== Tc00.1047053511527.70 Myosin heavy chain, putative in Trypanosoma cruzi [Q4D5J9] ==

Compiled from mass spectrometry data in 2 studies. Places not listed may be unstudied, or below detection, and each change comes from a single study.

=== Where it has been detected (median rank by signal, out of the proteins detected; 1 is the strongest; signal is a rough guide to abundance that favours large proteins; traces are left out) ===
- epimastigotes; #1600 of 7500 (1 study)
- cultured cells; #1300 of 1900 (1 study)
- trypomastigotes; #2200 of 3400 (1 study)